**SM 18:2;O2/14:0**

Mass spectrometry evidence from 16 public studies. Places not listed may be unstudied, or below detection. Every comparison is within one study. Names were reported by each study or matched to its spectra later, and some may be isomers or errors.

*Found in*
• blood serum (Homo sapiens)	3 studies
• blood plasma (Homo sapiens)	3 studies
• blood plasma (Mus musculus)	3 studies
• SKOV3IP1 cells (Homo sapiens)	1 study
• dried blood spots (Homo sapiens)	1 study
• dedifferentiated liposarcoma cells (Homo sapiens)	1 study
• breast milk (Homo sapiens)	1 study
• HT-1080 cells (Homo sapiens)	1 study
• heart (Mus musculus)	1 study
• heart ventricle (Mus musculus)	1 study

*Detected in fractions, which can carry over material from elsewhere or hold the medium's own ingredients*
• skeletal muscle, mitochondria (Homo sapiens)	1 study
• kidney cortex, mitochondria (Rattus norvegicus)	1 study

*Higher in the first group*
• colorectal cancer vs healthy controls [human feces]: 6.2x (n=30)

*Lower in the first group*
• dnPI3K transgene (homozygous) vs non-transgenic, males [atria of approximately 20-week-old male FVB/N mice]: 1.6x (n=7)
• alkylglycerol diet vs standard chow, in dilated cardiomyopathy [blood plasma of 26-week-old female mice]: 1.9x (n=7)
• alkylglycerol diet vs standard chow, in non-transgenic mice [blood plasma of 26-week-old female mice]: 2.6x (n=11)
• streptozotocin-induced diabetes (16 weeks) vs non-diabetic vehicle [blood plasma of adult male FVB/NJ mice]: 2.4x (n=6)